Title: Arabidopsis thaliana At5g23890 AT5G23890 protein

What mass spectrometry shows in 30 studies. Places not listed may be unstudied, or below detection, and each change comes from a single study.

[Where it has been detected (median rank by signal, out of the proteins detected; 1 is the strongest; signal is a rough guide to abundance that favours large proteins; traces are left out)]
leaf epidermis (Arabidopsis thaliana with Fusarium graminearum); #1300 of 3600 (1 study)
leaf epidermis; #1300 of 3700 (1 study)
dry seed; #1200 of 2800 (1 study)
leaf; #1400 of 2900 (6 studies, 730 to 1600)
seedling; #1800 of 4500 (8 studies, middle half 1100 to 2800)
whole plant; #1800 of 4500 (4 studies, 1100 to 4300)
root; #2500 of 7100 (4 studies, 2000 to 3800)
shoot; #1900 of 3700 (3 studies, 1900 to 3000)

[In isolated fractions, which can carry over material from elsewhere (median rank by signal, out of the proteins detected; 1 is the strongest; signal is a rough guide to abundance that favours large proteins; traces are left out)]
root, plasma membrane; #240 of 4800 (1 study)

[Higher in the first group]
pNHP1 line vs wild type [leaves of 28-day-old Arabidopsis thaliana plants]: 2.9-fold (n=3)
pNHP2 line vs wild type [leaves of 28-day-old Arabidopsis thaliana plants]: 3-fold (n=3)
150 mM NaCl for 2 days vs untreated, in Col-0 [seedlings of Arabidopsis thaliana Col-0]: 2.3-fold (n=3)
snap33-1 mutant vs wild type [12-day-old Arabidopsis thaliana seedlings]: 2.4-fold (n=3)

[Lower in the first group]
carbon starvation vs control with carbon [Arabidopsis thaliana Col-0 plants]: 1.9-fold (n=4)
carbon starvation vs control with carbon, in atg5 knockout [Arabidopsis thaliana plants]: 4.1-fold (n=4)
carbon starvation vs control with carbon, in atg8 nine-gene mutant [Arabidopsis thaliana plants]: 17-fold (n=4)

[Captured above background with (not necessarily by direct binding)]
Turbo-FMT pull-down vs Turbo-YFP pull-down [streptavidin pull-downs of biotinylated proteins from Arabidopsis thaliana seedlings]: quantified only in Turbo-FMT (n=3)

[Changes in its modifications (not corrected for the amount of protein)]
K158 ubiquitination (K-ε-GG) (AT5G23890): dexamethasone (10 µM, 6 h, VND7 induction) vs mock, in VND7-VP16-GR line [10-day-old Arabidopsis thaliana seedlings]: 1.8-fold higher (n=4)
S264 phosphorylation (AT5G23890): phosphate vs phosphate-starved [Arabidopsis thaliana suspension cell cultures]: 4-fold lower (n=4)
S264 phosphorylation (AT5G23890): phosphate vs phosphite [Arabidopsis thaliana suspension cell cultures]: 4.4-fold lower (n=3)